== Homo sapiens Target of rapamycin complex subunit LST8 (MLST8) [Q9BVC4] ==

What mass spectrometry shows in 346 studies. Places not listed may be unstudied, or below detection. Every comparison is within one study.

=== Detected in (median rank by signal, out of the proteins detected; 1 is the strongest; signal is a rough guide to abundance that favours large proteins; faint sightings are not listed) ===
  motor cortex	no. 1300 of 3000 (1 study)
  iPSC-derived dopaminergic neurons	no. 2300 of 8800 (1 study)
  germinal vesicle oocytes	no. 2100 of 6000 (1 study)
  MD55A3 cells	no. 2400 of 7700 (1 study)
  2-cell embryo	no. 2300 of 6100 (1 study)
  SCaBER cells	no. 2200 of 5400 (1 study)
  sperm	no. 2100 of 5000 (3 studies, 2000 to 3100)
  HCT-15 cells	no. 2300 of 5400 (1 study)
  SK-N-BE(2)-C cells	no. 2200 of 4700 (1 study)
  K029A cells	no. 2600 of 6300 (1 study)
  soleus muscle	no. 2500 of 5800 (1 study)
  LS180 cells	no. 3500 of 11000 (1 study)
  endothelial cells	no. 2400 of 4300 (1 study)
  keratinocytes	no. 2300 of 4300 (1 study)
  skeletal muscle myotubes	no. 2100 of 3400 (2 studies, 1900 to 2300)
  left ventricle	no. 3000 of 6700 (2 studies, 2000 to 4000)
  Ewing sarcoma cells	no. 3200 of 7300 (1 study)
  umbilical vein endothelial cells	no. 3000 of 6500 (1 study)
  naive pluripotent stem cells	no. 2400 of 4300 (1 study)
  HEK293T cells (Homo sapiens with Severe acute respiratory syndrome coronavirus 2)	no. 2700 of 5200 (1 study)
  blood	no. 2200 of 3400 (1 study)
  MEG-01 cells	no. 3200 of 7300 (2 studies, 2400 to 4100)
  MDA-MB-468 cells	no. 4000 of 11000 (1 study)
  cultured breast cell line	no. 3200 of 6900 (1 study)
  QBI-293 cells	no. 3300 of 7000 (1 study)
  SW1463 cells	no. 3600 of 8600 (1 study)
  MFM223 and MDA-MB-231 cells	no. 3300 of 6900 (1 study)
  iPSC-derived cortical neurons	no. 2700 of 4600 (1 study)
  EBC-1 cells	no. 3400 of 7100 (1 study)
  HFFF-TERT fibroblasts	no. 3400 of 7000 (1 study)
  skin organoid epidermis	no. 3400 of 7100 (1 study)
  HEK293T cells	no. 3400 of 7000 (17 studies, middle half 3100 to 4100)
  HMC3 cells	no. 3700 of 8100 (2 studies, 3300 to 4000)
  SK-MEL-28 cells	no. 4300 of 11000 (1 study)
  colon cancer cells	no. 3200 of 6100 (1 study)
  Jurkat cells	no. 3600 of 7600 (6 studies, 960 to 5700)
  peripheral blood leukocytes	no. 2600 of 4100 (1 study)
  iPSC-derived macrophages	no. 4000 of 9100 (1 study)
  neutrophils	no. 2900 of 5000 (1 study)
  Flp-In 293 cells	no. 3700 of 7700 (1 study)
  mobilized peripheral blood CD34+ cells	no. 3900 of 8300 (1 study)
  perirhinal cortex	no. 3000 of 4900 (1 study)
  bronchial epithelial cells	no. 3200 of 5500 (1 study)
  HFFF-TERT fibroblasts (Homo sapiens with Vaccinia virus)	no. 3600 of 7200 (1 study)
  OECM-1 cells	no. 3500 of 6700 (1 study)
  organotypic epidermis	no. 3500 of 6700 (1 study)
  HBEC3-KT cells	no. 2900 of 4600 (1 study)
  BT40 cells	no. 2900 of 4600 (1 study)
  white matter	no. 3600 of 6900 (1 study)
  entorhinal cortex	no. 3000 of 4800 (1 study)
  kidney cortex	no. 3400 of 6200 (1 study)
  glioblastoma cells	no. 4100 of 8700 (2 studies, 3900 to 4300)
  prostate cancer organoids	no. 3700 of 7100 (1 study)
  induced hepatocytes	no. 3400 of 5900 (1 study)
  iPSC-derived neurons	no. 4000 of 8100 (3 studies, 3000 to 5200)
  AsPC-1 cells	no. 3200 of 5300 (2 studies, 2800 to 3700)
  trophectoderm-like cells	no. 4100 of 8600 (1 study)
  double-positive cells	no. 3400 of 5800 (1 study)
  1321N1 cells	no. 4600 of 11000 (1 study)
  frontal cortex	no. 2900 of 4100 (1 study)
  SNU-423 cells	no. 3600 of 6600 (1 study)
  mammary xenograft tumor (Homo sapiens with Mus musculus)	no. 4000 of 8100 (1 study)
  heart	no. 2900 of 4200 (1 study)
  A375 cells	no. 3800 of 7200 (4 studies, 2400 to 5600)
  JeKo-1 cells	no. 3300 of 5500 (1 study)
  retinal pigment epithelium	no. 3800 of 7100 (1 study)
  A431 cells	no. 4000 of 7900 (3 studies, 3000 to 4800)
  neurons	no. 3400 of 5800 (1 study)
  BLM cells	no. 4000 of 7700 (1 study)
  LX-2 cells	no. 3900 of 7300 (2 studies, 3300 to 4400)
  A549 cells	no. 4000 of 7700 (10 studies, middle half 3800 to 4300)
  SW480 cells	no. 4100 of 8200 (4 studies, 2700 to 4700)
  interventricular septum	no. 3400 of 5400 (1 study)
  melanoma cells	no. 4000 of 7400 (1 study)
  peripheral blood leukemia cells	no. 3400 of 5500 (1 study)
  jejunal enterocytes	no. 3600 of 6200 (1 study)
  U-87 MG cells	no. 4100 of 7900 (2 studies, 3900 to 4200)
  liver spheroids	no. 3500 of 5900 (1 study)
  iPSC-derived cardioids	no. 3100 of 4600 (1 study)
  SH-SY5Y cells	no. 4200 of 8400 (6 studies, 3500 to 5700)
  lentoid bodies	no. 4300 of 8700 (1 study)
  Panc 10.05 cells	no. 3400 of 5500 (1 study)
  MM.1S cells	no. 3900 of 7000 (3 studies, 3700 to 4300)
  Hep3B2.1-7 cells	no. 3800 of 6600 (1 study)
  MDA-MB-231 cells	no. 4500 of 9300 (5 studies, 2100 to 5500)
  HEK293 cells	no. 4100 of 7700 (18 studies, middle half 3200 to 4800)
  HCT116 cells	no. 3900 of 7000 (14 studies, middle half 3600 to 4800)
  skin fibroblasts	no. 3900 of 6800 (2 studies, 3100 to 4600)
  differentiated neural progenitor cells	no. 3600 of 5900 (1 study)
  induced neurons	no. 4400 of 8700 (2 studies, 4300 to 4500)
  pancreatic cancer cells	no. 4000 of 7000 (2 studies, 2500 to 5400)
  A-498 cells	no. 4100 of 7400 (1 study)
  TEX cells	no. 3900 of 6800 (1 study)
  liver	no. 3500 of 5600 (3 studies, 2800 to 4800)
  22Rv1 cells	no. 3400 of 5100 (1 study)
  cerebral cortex	no. 3700 of 6200 (2 studies, 3600 to 3800)
  coronary artery endothelial cells	no. 3300 of 4800 (1 study)
  neural progenitor cells	no. 3900 of 6700 (2 studies, 3300 to 4400)
  microglia	no. 4000 of 7200 (1 study)
  leukemic stem/progenitor cells	no. 4200 of 7800 (1 study)
  LNCaP AI cells	no. 3900 of 6700 (1 study)
  memory T cells	no. 3600 of 5500 (1 study)
  LM2 cells	no. 4100 of 7400 (1 study)
  neural stem cells	no. 4400 of 8400 (2 studies, 3400 to 5400)
  HaCaT cells	no. 4400 of 8400 (3 studies, 4200 to 4700)
  cerebral organoids	no. 4200 of 7700 (2 studies, 4100 to 4300)
  telencephalic organoids	no. 3700 of 5900 (1 study)
  KM12 cells	no. 4000 of 6700 (1 study)
  naive T cells	no. 3600 of 5400 (1 study)
  NCI-H1975 cells	no. 4300 of 7900 (1 study)
  D283 Med cells	no. 4700 of 9600 (1 study)
  cortical organoids	no. 3600 of 5500 (2 studies, 3200 to 3900)
  SK-MEL-2 cells	no. 4300 of 8000 (1 study)
  NCI-H2030 cells	no. 3800 of 6200 (1 study)
  CA1 region of hippocampus	no. 3500 of 5300 (1 study)
  LM3 cells	no. 3500 of 5300 (1 study)
  prefrontal cortex	no. 4500 of 8500 (1 study)
  iPSC-derived astrocytes (Homo sapiens with JC polyomavirus)	no. 4200 of 7600 (1 study)
  articular chondrocytes	no. 4200 of 7200 (1 study)
  colorectal tumor	no. 4900 of 10000 (1 study)
  HUVEC-CS cells	no. 3800 of 5900 (1 study)
  fibroblasts (Homo sapiens with human cytomegalovirus)	no. 4000 of 6600 (1 study)
  lung	no. 4900 of 9800 (2 studies, 4800 to 5000)
  BJ-5ta cells	no. 4000 of 6400 (1 study)
  colon	no. 3800 of 5800 (2 studies, 3000 to 4500)
  MOLT-4 cells	no. 3500 of 5000 (1 study)
  K562 cells	no. 4100 of 7000 (14 studies, middle half 3600 to 4700)
  HepG2 cells	no. 4300 of 7700 (11 studies, middle half 3500 to 4800)
  CD34+ hematopoietic stem/progenitor cells	no. 4100 of 7000 (1 study)
  A375R cells	no. 3700 of 5600 (1 study)
  hippocampus	no. 3600 of 5300 (1 study)
  LPS141 cells	no. 4100 of 6600 (1 study)
  SW1990 cells	no. 4200 of 7000 (1 study)
  lymphoma cell lines	no. 4800 of 9100 (1 study)
  PANC-1 cells	no. 4400 of 7800 (3 studies, 3800 to 5100)
  GSC456 glioblastoma stem cells	no. 4200 of 7000 (1 study)
  bronchial epithelial cells (Homo sapiens with Severe acute respiratory syndrome coronavirus 2)	no. 3700 of 5400 (1 study)
  Huh7 cells	no. 4700 of 9000 (4 studies, 4500 to 5100)
  SaOS-2 cells	no. 4200 of 7000 (1 study)
  MCF7 cells	no. 4400 of 7800 (5 studies, 3900 to 4700)
  iPSC-derived retinal pigment epithelium	no. 4400 of 7600 (1 study)
  patient-derived tumoroids	no. 4100 of 6600 (1 study)
  iPSC-derived cardiomyocytes	no. 4700 of 8600 (2 studies, 4000 to 5300)
  jejunal mucosa	no. 4100 of 6400 (1 study)
  cultured adipocytes	no. 3900 of 6000 (1 study)
  Kasumi-1 cells	no. 3900 of 5900 (1 study)
  NCI-H1568 cells	no. 4300 of 7200 (1 study)
  jejunal enteroids	no. 4200 of 6700 (1 study)
  bronchial epithelial cells (Homo sapiens with Severe acute respiratory syndrome-related coronavirus)	no. 3700 of 5400 (1 study)
  MIA PaCa-2 cells	no. 4400 of 7400 (2 studies, 3700 to 5000)
  SUM159PT cells	no. 4100 of 6400 (1 study)
  A2780 cells	no. 4400 of 7300 (1 study)
  T47D cells	no. 3900 of 5900 (1 study)
  A673 cells	no. 4100 of 6300 (1 study)
  T-ALL cells	no. 4400 of 7500 (1 study)
  HT-1080 cells	no. 4700 of 8500 (2 studies, 4200 to 5200)
  Ramos cells	no. 4200 of 6700 (2 studies, 4000 to 4400)
  AML cells	no. 4000 of 6000 (1 study)
  KM12L4a cells	no. 3900 of 5600 (1 study)
  U2OS cells	no. 4500 of 7700 (6 studies, 3300 to 5300)
  medulloblastoma	no. 4500 of 7700 (2 studies, 4400 to 4700)
  THP-1 cells	no. 4000 of 6100 (4 studies, 2500 to 4400)
  LS1034 cells	no. 4600 of 7900 (1 study)
  mesenchymal stem cells	no. 4400 of 7200 (2 studies, 4300 to 4500)
  induced pluripotent stem cells	no. 4600 of 7900 (11 studies, middle half 4100 to 5100)
  SK-MEL-147 cells	no. 4600 of 8000 (1 study)
  SET-2 cells	no. 4000 of 5900 (1 study)
  MV4-11 cells	no. 4700 of 8100 (2 studies, 4400 to 4900)
  OV81.2 cells	no. 4400 of 7200 (1 study)
  hippocampal graft (Homo sapiens with Mus musculus)	no. 4600 of 7600 (1 study)
  medulloblastoma tumor	no. 4700 of 8300 (1 study)
  HL-60 cells	no. 4000 of 5900 (1 study)
  brain	no. 4200 of 6300 (1 study)
  T-REx-293 cells	no. 4900 of 8900 (1 study)
  OCI-AML3 cells	no. 4100 of 6000 (1 study)
  NCI-H929 cells	no. 4800 of 8500 (1 study)
  SK-N-BE(2) cells	no. 4100 of 6000 (1 study)
  MM6 cells	no. 4000 of 5900 (1 study)
  cancer cell lines	no. 4500 of 7300 (1 study)
  prostate cancer cells	no. 5200 of 9600 (1 study)
  ovarian tumor	no. 4800 of 8100 (2 studies, 4700 to 4800)
  myocardium	no. 4100 of 6000 (1 study)
  iPSC-derived midbrain progenitor cells	no. 4300 of 6700 (1 study)
  LP-1 cells	no. 4800 of 8100 (1 study)
  iPSC-derived microglia	no. 4400 of 6700 (2 studies, 4200 to 4500)
  OPM-2 cells	no. 4800 of 8100 (1 study)
  hepatic stellate cells	no. 4300 of 6400 (1 study)
  RKO cells	no. 4600 of 7400 (1 study)
  fibroblasts	no. 4500 of 7200 (2 studies, 4500 to 4600)
  SKOV3-IP1 cells	no. 4200 of 6300 (1 study)
  cholangiocytes	no. 4600 of 7500 (1 study)
  pericytes	no. 4300 of 6500 (1 study)
  esophagus	no. 4200 of 6000 (1 study)
  HaCaT cells (Homo sapiens with Human alphaherpesvirus 1)	no. 4400 of 6600 (1 study)
  cardiac organoids	no. 4400 of 6600 (1 study)
  A549-hACE2 cells (Homo sapiens with Severe acute respiratory syndrome coronavirus 2)	no. 4400 of 6700 (1 study)
  GAMG cells	no. 4600 of 7400 (1 study)
  Mono-Mac-6 cells	no. 4200 of 6000 (1 study)
  OVCAR-8 cells	no. 4200 of 6000 (1 study)
  LS174T cells	no. 4200 of 6000 (1 study)
  U937 cells	no. 4500 of 6800 (2 studies)
  JJN-3 cells	no. 5000 of 8400 (1 study)
  Merkel cell carcinoma xenograft tumor (Homo sapiens with Mus musculus)	no. 5600 of 11000 (1 study)
  HT-29 cells	no. 5200 of 9100 (3 studies, 3000 to 5400)
  colorectal cancer organoids	no. 4300 of 6400 (1 study)
  A549-hACE2 cells	no. 4400 of 6700 (1 study)
  NB1 cells	no. 5000 of 8300 (2 studies, 4000 to 5900)
  iPSC-derived cardiac cells	no. 4500 of 6800 (1 study)
  fibroblasts (Homo sapiens with Human betaherpesvirus 5)	no. 4600 of 6900 (1 study)
  HEK293 Flp-In cells	no. 5100 of 8400 (1 study)
  colon organoids	no. 4600 of 6800 (1 study)
  U1 cells (Homo sapiens with Human immunodeficiency virus 1)	no. 4400 of 6400 (1 study)
  Flp-In T-REx 293 cells	no. 5100 of 8300 (1 study)
  thoracic aorta	no. 4600 of 6800 (1 study)
  VCaP cells	no. 4700 of 7100 (1 study)
  dermal fibroblasts	no. 4500 of 6400 (3 studies, 3300 to 4700)
  iPSC-derived neuronal cells	no. 4900 of 7600 (1 study)
  mesangial cells	no. 4700 of 6800 (1 study)
  pericytes (Homo sapiens with Human immunodeficiency virus 1 with Severe acute respiratory syndrome coronavirus 2)	no. 4500 of 6500 (1 study)
  SW620 cells	no. 4700 of 6800 (3 studies, 3800 to 4700)
  PSN1 cells	no. 5300 of 8900 (1 study)
  TIG-3 cells	no. 4700 of 6700 (1 study)
  HUVEC	no. 5400 of 8900 (2 studies, 5200 to 5500)
  TT cells	no. 5100 of 8100 (1 study)
  HMy2.C1R cells	no. 5000 of 7700 (1 study)
  HAP1 cells	no. 4800 of 7100 (7 studies, 3600 to 5200)
  PC-3 cells	no. 5000 of 7600 (3 studies, 4600 to 5400)
  NCI-H660 cells	no. 5600 of 9500 (1 study)
  DAOY cells	no. 4800 of 7000 (1 study)
  BT-549 cells	no. 4900 of 7200 (2 studies, 4800 to 5100)
  MCF10A cells	no. 5300 of 8300 (2 studies, 5000 to 5600)
  KBM-7 cells	no. 5100 of 7500 (1 study)
  gastric cancer cell lines	no. 5100 of 7500 (1 study)
  placenta barrier model	no. 5000 of 7200 (1 study)
  1BR3-hTERT cells	no. 5000 of 7400 (1 study)
  embryonic stem cells	no. 5500 of 8900 (3 studies, 4600 to 6100)
  SEM cells	no. 5300 of 8100 (1 study)
  head and neck squamous cell carcinoma tumor	no. 5700 of 9200 (1 study)
  DLD-1 cells	no. 5700 of 9300 (2 studies, 5200 to 6200)
  cultured cancer cells	no. 5400 of 8300 (1 study)
  ARPE-19 cells	no. 5500 of 8300 (1 study)
  blood outgrowth endothelial cells	no. 5500 of 8300 (1 study)
  HFFF-TERT fibroblasts (Homo sapiens with Human betaherpesvirus 5)	no. 5400 of 7800 (1 study)
  LNCaP cells	no. 5700 of 8800 (1 study)
  liver endothelial cells	no. 5600 of 8400 (1 study)
  NALM-6 cells	no. 5500 of 8100 (1 study)
  brain endothelial cells	no. 5700 of 8500 (1 study)
  kidney endothelial cells	no. 5800 of 8500 (1 study)
  cardiac endothelial cells	no. 5800 of 8400 (1 study)
  aortic endothelial cells	no. 5800 of 8600 (1 study)
  lung endothelial cells	no. 5800 of 8500 (1 study)
  foreskin fibroblasts	no. 6000 of 8800 (1 study)
  SNU-C5 cells (Homo sapiens with Escherichia coli)	no. 6100 of 9100 (1 study)
  embryoid bodies	no. 6300 of 9500 (1 study)

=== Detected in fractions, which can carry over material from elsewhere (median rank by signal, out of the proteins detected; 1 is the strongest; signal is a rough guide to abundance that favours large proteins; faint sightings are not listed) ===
  HEK293 cells, polysome fractions 9-10	no. 450 of 2900 (1 study)
  A549 cells, late endosomes (Homo sapiens with Influenza A virus)	no. 1300 of 7200 (1 study)

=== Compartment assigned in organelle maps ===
  cytosol	NCI-H1975 cells, NCI-H2009 cells, iNeurons
  nucleus (UniProt gives lysosome and cytoplasm)	CFBE41o- cells

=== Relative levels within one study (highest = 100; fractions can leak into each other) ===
  haematopoietic and lymphoid cancer cell lines 100, bone cancer cell lines 80, autonomic ganglia cancer cell lines 72, kidney cancer cell lines 70, down to central nervous system cancer cell lines 51
  Jurkat cells 100, K562 cells 97, LPS141 cells 79, A431 cells 74, down to SK-MEL-147 cells 49
  fractions of neural stem cells: cytosol 100, whole 78, nucleus 26

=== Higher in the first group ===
  FACS-sorted erythroid cells from in vitro differentiation of human CD34+ hematopoietic stem and progenitor cells; orthochromatic stage vs polychromatophilic stage: 1.6× (n=4)
  human HCT116 colorectal cancer cells; CSC-enriched spheroids in serum-free 3D culture vs adherent parental cells in serum-containing medium: 2.8× (n=3)
  proliferative early-passage human IMR90 lung fibroblasts; serum starvation (0.01% FBS, 1 day) vs complete medium: 1.6× (n=3)
  H9 human embryonic stem cells differentiating into induced neurons by NGN2 induction; day 2 vs day 0 of neuronal differentiation: 1.3× (n=2)
  H9 human embryonic stem cells differentiating into induced neurons by NGN2 induction; day 6 vs day 0 of neuronal differentiation: 1.3× (n=2)
  human iPSC-derived cells carrying doxycycline-inducible NGN2, cultured feeder-free; day 14 of neuronal induction vs undifferentiated iPSCs: 1.7× (n=3)
  human ReNcell neural stem cells differentiated into neurons; day 18 vs day 0 of neuronal induction, 3D culture: 1.6× (n=2)
  human SH-SY5Y neuroblastoma cells; differentiation for 10 days vs undifferentiated, wild type: 1.6× (n=3)

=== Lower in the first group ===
  BRAF-inhibitor-resistant human A375R melanoma cells selected with PLX4032 vs human A375 melanoma cells; BRAF-inhibitor-resistant A375R vs parental A375, both DMSO-treated: 1.9× (n=4)
  primary normal human bronchial epithelial cells (NHBE) grown in culture; SARS-CoV infection vs mock, both vehicle-treated: 1.8× (n=6)
  primary normal human bronchial epithelial cells (NHBE) grown in culture; SARS-CoV-2 infection vs mock, both vehicle-treated: 1.5× (n=6)
  brain microvessels isolated from post-mortem human cortex; development group (neonates and infants) vs children and adults: 4× (n=10)
  frontal cortex tissue homogenates from human donors; cerebral amyloid angiopathy vs non-demented controls (Braak 0-3): 1.5× (n=5)
  human Ff-I01 iPSCs differentiated into hepatocyte-like cells in 2D culture; day 4 of differentiation vs day 0 iPSCs: 1.6× (n=2)
  human Ff-I01 iPSCs differentiated into hepatocyte-like cells in 2D culture; day 7 of differentiation vs day 0 iPSCs: 1.5× (n=3)
  human Ff-I01 iPSCs differentiated into hepatocyte-like cells in 2D culture; day 11 of differentiation vs day 0 iPSCs: 1.5× (n=3)
  human Ff-I01 iPSCs differentiated into hepatocyte-like cells in 2D culture; day 13 of differentiation vs day 0 iPSCs: 1.4× (n=3)
  lysosomes isolated by Lyso-IP from human K562 CRISPRi cells (total lysosomal extract); ATP6V1E1 knockdown vs non-targeting control: 1.9× (n=3)
  chromatin fraction of human U2OS cells; H2O2 (5 min) vs untreated: 2.5× (n=4)
  chromatin fraction of human U2OS cells; H2O2 (60 min) vs untreated: 2.7× (n=4)

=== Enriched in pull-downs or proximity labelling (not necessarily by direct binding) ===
  anti-IGF2BP3 or control IgG immunoprecipitates from human HCT116 cells; anti-IGF2BP3 pull-down vs control IgG, tunicamycin: 24× (n=3)
  anti-HA immunoprecipitates from human HEK293 cells stably expressing GFP or HA-tagged mouse iRhom2; wild-type iRhom2-3xHA pull-down vs GFP control: quantified only in wild-type iRhom2 (n=3)
  anti-FLAG pull-downs from human Flp-In T-REx HEK293 cells inducibly expressing V5-FLAG-tagged GCase or empty vector; wild-type GCase pull-down vs empty vector control: 12× (n=2)
  anti-FLAG pull-downs from human Flp-In T-REx HEK293 cells inducibly expressing V5-FLAG-tagged GCase or empty vector; E326K GCase pull-down vs empty vector control: 11× (n=2)
  anti-FLAG pull-downs from human Flp-In T-REx HEK293 cells inducibly expressing V5-FLAG-tagged GCase or empty vector; L444P GCase pull-down vs empty vector control: 11× (n=2)
  pull-downs from the cytoplasmic fraction of DSP-crosslinked human HEK293-F cells; anti-CCT3 IP vs mock IgG IP, cytoplasmic fraction: quantified only in cytoplasm CCT3 (n=4)
  streptavidin pull-downs of APEX2-biotinylated proteins from human HEK293T cells; lysosomal APEX2 (LAMP1) vs cytosolic APEX2 (NES): 4.5× (n=3)
  streptavidin pull-downs of APEX2-biotinylated proteins from human HEK293T cells; late endosome/lysosome APEX2 (LAMTOR1) vs cytosolic APEX2 (NES): 2.9× (n=3)
  streptavidin pull-downs of biotinylated proteins from human HEK293 T-REx cells expressing miniTurboID-V5; PRICKLE2 miniTurboID vs miniTurboID alone: 3.4× (n=5)
  anti-HA pull-downs from human HT29 colorectal cancer cells with doxycycline-induced transgene; POU5F1B-HA pull-down vs GFP control: quantified only in HT29 POU5F1B (n=3)

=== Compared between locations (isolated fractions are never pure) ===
  Homo sapiens A549 cells; late vs early endosomes, infected without amphotericin B: 2.4× higher (n=3)
  Homo sapiens; HepG2 cells vs PH5CH hepatocytes: 1.6× higher (n=3)
  Homo sapiens; HLE cells vs PH5CH hepatocytes: 1.9× higher (n=3)
  human neural stem cells; nucleus vs cytosol: 3.5× lower (n=4)